# bqt4 (Bouquet formation protein 4) in Schizosaccharomyces pombe [O60158]

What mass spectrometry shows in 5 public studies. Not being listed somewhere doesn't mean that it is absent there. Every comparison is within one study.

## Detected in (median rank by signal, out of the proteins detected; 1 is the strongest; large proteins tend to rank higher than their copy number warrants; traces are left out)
- cultured cells; no. 700 of 2400 (3 studies, 620 to 1300)

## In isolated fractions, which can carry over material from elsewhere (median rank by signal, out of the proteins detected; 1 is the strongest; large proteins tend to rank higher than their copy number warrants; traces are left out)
- cultured cells, culture medium; no. 720 of 2800 (1 study)

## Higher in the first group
- Schizosaccharomyces pombe whole-cell lysates | phosphate-free medium for 4 h vs before starvation | 1.5×
- Schizosaccharomyces pombe whole-cell lysates | phosphate-free medium for 8 h vs before starvation | 2×
- Schizosaccharomyces pombe whole-cell lysates | phosphate-free medium for 12 h vs before starvation | 2.4×
- Schizosaccharomyces pombe whole-cell lysates | phosphate-free medium for 24 h vs before starvation | 3.3×